# Secreted proteins of Clavibacter nebraskensis strain DOAB232 grown in tomato xylem sap

Clavibacter nebraskensis is a Gram-positive actinobacterium that colonizes corn xylem and causes Goss's wilt and leaf blight. DOAB232 is an old, weakly aggressive strain, the type strain of the species. Washed cells were incubated for 12 hours in xylem sap collected from tomato, a plant this pathogen does not infect. The cells were then removed by centrifugation and filtration, and the proteins left in the sap were concentrated and identified.

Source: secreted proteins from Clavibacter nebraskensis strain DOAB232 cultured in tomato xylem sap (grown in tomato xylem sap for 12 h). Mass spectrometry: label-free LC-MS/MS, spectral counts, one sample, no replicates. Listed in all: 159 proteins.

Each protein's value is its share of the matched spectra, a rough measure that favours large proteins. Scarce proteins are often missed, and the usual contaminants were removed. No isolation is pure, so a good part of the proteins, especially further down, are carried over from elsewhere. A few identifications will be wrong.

Conserved secreted protein (CMN_00466): 7.6%; Extracellular nuclease (CMN_00751): 6.3%; Peptide ABC transporter, substrate-binding protein (CMN_02153): 3.9%; Endoglucanase (cel): 2.6%; Fe3+-siderophore ABC transporter,substrate binding protein (CMN_00335): 2.4%; Secreted 5'-nucleotidase (CMN_01095): 2.3%; Chaperonin GroEL (groEL): 2.2%; Conserved secreted protein (CMN_00309): 1.9%; Secreted protein containg a cellulose-binding domain and an expansin domain (CMN_00144): 1.8%; Penicillin-binding protein (pbpD): 1.8%; Sugar ABC transporter, substrate-binding protein (CMN_00748): 1.7%; Cytochrome bc1 complex cytochrome c subunit (qcrC): 1.4%.
Phosphate-binding protein (pstS): 1.3%; Sugar ABC transporter, substrate-binding protein (CMN_00826): 1.3%; Levansucrase (sacB): 1.2%; Dihydrolipoyl dehydrogenase (lpdB): 1.2%; Enolase (eno): 1.2%; Thioredoxin-like fold domain-containing protein (CMN_00570): 1.1%; Glutamine synthetase (glnA1): 1%; Glyceraldehyde-3-phosphate dehydrogenase (gapA): 1%; Catalase (katA): 0.99%; Glutamate ABC transporter,substrate-binding protein (gluB): 0.99%; Glycine dehydrogenase (decarboxylating) (gcvP): 0.95%; Endolytic murein transglycosylase (mltG): 0.91%.
Isocitrate dehydrogenase (icdA): 0.91%; Pyruvate dehydrogenase E1 component (aceE): 0.87%; Polyribonucleotide nucleotidyltransferase (pnpA): 0.87%; PgiA protein (pgiA): 0.82%; Conserved secreted protein, NPL/P60 family (CMN_00800): 0.82%; peptidylprolyl isomerase (CMN_02128): 0.78%; Levan fructotransferase (CMN_00371): 0.78%; ATP synthase subunit beta (atpD): 0.78%; DNA-directed RNA polymerase subunit alpha (rpoA): 0.74%; Large ribosomal subunit protein uL3 (rplC): 0.74%; Sugar ABC transporter, substrate-binding protein (CMN_00839): 0.74%; Hypothetical secreted protein (CMN_01218): 0.69%.
Hypothetical membrane protein (CMN_02345): 0.69%; D-alanyl-D-alanine carboxypeptidase (pbpE): 0.69%; Branched-chain amino acid ABC transporter,substrate-binding protein (livK): 0.65%; Conserved secreted lipoprotein (CMN_02144): 0.65%; Secreted serine peptidase, peptidase family S8A (sbtC): 0.65%; ATP synthase subunit alpha (atpA): 0.61%; Transketolase (tktA): 0.61%; Small ribosomal subunit protein uS3 (rpsC): 0.61%; Branched-chain amino acid ABC transporter,permease component (livH): 0.61%; Aminopeptidase N (pepN): 0.61%; Secreted serine peptidase family S8 (CMN_02235): 0.56%; Large ribosomal subunit protein uL2 (rplB): 0.56%.
Elongation factor Tu (tufA): 0.56%; Peptide ABC transporter, substrate-binding lipoprotein (bldKB): 0.56%; Large ribosomal subunit protein uL16 (rplP): 0.52%; Succinate--CoA ligase (sucD): 0.52%; Hypothetical secreted protein (CMN_01119): 0.52%; Hypothetical secreted protein (CMN_02146): 0.52%; non-specific serine/threonine protein kinase (pknB): 0.52%; Transaldolase (tal): 0.52%; DNA-directed RNA polymerase subunit beta' (rpoC): 0.52%; Conserved secreted protein (CMN_01383): 0.52%; Cytochrome aa3 subunit 2 (ctaC): 0.52%; LytR/CpsA/Psr regulator C-terminal domain-containing protein (CMN_02432): 0.48%.
Large ribosomal subunit protein uL24 (rplX): 0.48%; Probable cytosol aminopeptidase (pepA): 0.48%; Sugar ABC transporter, substrate binding protein (CMN_00118): 0.48%; Large ribosomal subunit protein uL23 (rplW): 0.43%; Conserved secreted protein,peptidoglycan-binding (CMN_01850): 0.43%; Large ribosomal subunit protein bL27 (rpmA): 0.43%; Elongation factor G (fusA): 0.43%; Small ribosomal subunit protein bS1 (rpsA): 0.43%; Large ribosomal subunit protein uL22 (rplV): 0.43%; Large ribosomal subunit protein uL4 (rplD): 0.43%; Dihydrodipicolinate synthase (dapX): 0.43%; Conserved membrane protein (CMN_02285): 0.39%.
S-adenosylmethionine synthase (metK): 0.39%; Large ribosomal subunit protein uL6 (rplF): 0.39%; Amidohydrolase (CMN_01530): 0.39%; DNA-directed RNA polymerase subunit beta (rpoB): 0.39%; Chaperone protein DnaK (dnaK): 0.39%; Penicillin-binding protein (pbpC): 0.39%; Deferrochelatase (CMN_02145): 0.39%; Secreted serine protease, peptidase family S8A (sbtB): 0.35%; Small ribosomal subunit protein uS5 (rpsE): 0.35%; Conserved secreted protein (CMN_00308): 0.35%; SnoaL-like domain-containing protein (CMN_00058): 0.35%; Large ribosomal subunit protein bL28 (rpmB): 0.35%.
Uncharacterized protein (CMN_02215): 0.35%; Hydrolase (CMN_02466): 0.35%; phosphoserine transaminase (serC): 0.35%; Conserved secreted protein (CMN_01220): 0.3%; Small ribosomal subunit protein uS12 (rpsL): 0.3%; Co-chaperonin GroES (groES): 0.3%; Large ribosomal subunit protein bL19 (rplS): 0.3%; Ketol-acid reductoisomerase (NADP(+)) (ilvC): 0.3%; Aspartate-semialdehyde dehydrogenase (asdA): 0.3%; non-specific serine/threonine protein kinase (pknE): 0.3%; Serine protease, family S1C (CMN_01248): 0.3%; Alanine dehydrogenase (aldA): 0.3%.
Hypothetical membrane protein (CMN_02225): 0.3%; Small ribosomal subunit protein uS4 (rpsD): 0.3%; Dihydrolipoamide acetyltransferase component of pyruvate dehydrogenase complex (aceF): 0.26%; Succinate dehydrogenase flavoprotein subunit (sdhA): 0.26%; Small ribosomal subunit protein uS11 (rpsK): 0.26%; Large ribosomal subunit protein bL21 (rplU): 0.26%; Ribose-phosphate pyrophosphokinase (prsA): 0.26%; Hypothetical secreted protein (CMN_00874): 0.26%; Small ribosomal subunit protein uS7 (rpsG): 0.26%; Endoglucanase, glycosyl hydrolase family 26 (CMN_02651): 0.26%; D-3-phosphoglycerate dehydrogenase (serA): 0.26%; Glycerol kinase (glpK): 0.26%.
Large ribosomal subunit protein uL15 (rplO): 0.26%; Large ribosomal subunit protein uL5 (rplE): 0.26%; Conserved secreted protein (wcqK): 0.22%; Glucose-6-phosphate 1-dehydrogenase (zwfA2): 0.22%; Aconitate hydratase (acnA): 0.22%; Peptide ABC transporter, substrate-binding protein (CMN_01565): 0.22%; Conserved secreted protein, putative RTX toxin (CMN_02136): 0.22%; NADH dehydrogenase (CMN_02234): 0.22%; Peptidyl-prolyl cis-trans isomerase (CMN_00010): 0.22%; (S)-3-amino-2-methylpropionate transaminase (gabT): 0.22%; Small ribosomal subunit protein uS8 (rpsH): 0.22%; Hypothetical secreted protein (CMN_00059): 0.22%.
Sugar ABC transporter, substrate-binding protein (CMN_00906): 0.22%; Acyltransferase (wcnB): 0.22%; Gnd protein (gnd): 0.22%; Hydrolase (CMN_02419): 0.22%; Hypothetical secreted protein (wcoK): 0.22%; Small ribosomal subunit protein uS2 (rpsB): 0.22%; Secreted lipase (CMN_01917): 0.22%; Small ribosomal subunit protein uS10 (rpsJ): 0.17%; Secreted serine protease (ppaF): 0.17%; Superoxide dismutase (sodA): 0.17%; Conserved secreted protein (CMN_02227): 0.17%; Glucose-6-phosphate dehydrogenase assembly protein (opcA): 0.17%.
Large ribosomal subunit protein uL14 (rplN): 0.17%; Hypothetical secreted protein (CMN_02378): 0.17%; Polar amino acid ABC transporter,substrate-binding protein (CMN_02584): 0.17%; Conserved membrane protein (CMN_01367): 0.17%; Dihydroxy-acid dehydratase (ilvD): 0.17%; Alpha-D-phosphohexomutase (CMN_00998): 0.17%; Peptide ABC transporter, substrate-binding protein (CMN_01455): 0.17%; methylmalonate-semialdehyde dehydrogenase (CoA acylating) (CMN_00731): 0.17%; Beta-galactosidase (lacZ): 0.17%; Succinate--CoA ligase (sucC): 0.17%; Small ribosomal subunit protein bS18 (rpsR): 0.13%; Conserved secreted protein (CMN_00995): 0.13%.
Hypothetical secreted protein (CMN_00872): 0.13%; Proline/glycine betaine ABC transporter,substrate-binding protein (proX): 0.13%; N-acetyl-gamma-glutamyl-phosphate reductase (argC): 0.13%; Small ribosomal subunit protein uS9 (rpsI): 0.13%; Small ribosomal subunit protein uS19 (rpsS): 0.13%; Large ribosomal subunit protein uL18 (rplR): 0.13%; Malto-oligosyltrehalose trehalohydrolase (treZ): 0.13%; Threonine synthase (thrC): 0.13%; Xaa-Pro aminopeptidase (pepP1): 0.13%; Glycosyl hydrolase, family 18 (CMN_00077): 0.13%; Argininosuccinate lyase (argH): 0.13%; NAD(P)H dehydrogenase (quinone) (lpdA): 0.13%.
Beta-xylanase (xysA): 0.13%; L-glutamate gamma-semialdehyde dehydrogenase (putA): 0.13%; Large ribosomal subunit protein bL20 (rplT): 0.13%.

Many of the most abundant proteins are ones the bacterium exports: conserved secreted proteins, an extracellular nuclease, a secreted 5'-nucleotidase, endoglucanase and levansucrase, along with substrate-binding proteins of ABC transporters for peptides, sugars, iron-siderophores and phosphate. Cytoplasmic proteins such as GroEL, enolase, glyceraldehyde-3-phosphate dehydrogenase, elongation factor Tu and ribosomal proteins also appear, likely from some cell lysis or leakage during culture. Proteins were matched only against bacterial sequences, so any tomato sap proteins in the medium would not show up here.